## Fructose-bisphosphate aldolase A (B5DGM7), Salmo salar

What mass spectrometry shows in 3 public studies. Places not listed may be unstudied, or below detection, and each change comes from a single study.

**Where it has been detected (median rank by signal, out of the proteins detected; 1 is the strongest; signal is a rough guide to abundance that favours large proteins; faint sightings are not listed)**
* blood plasma	rank 110 of 370 (1 study)
* blood serum	rank 150 of 440 (1 study)
* coelomic fluid	rank 230 of 680 (1 study)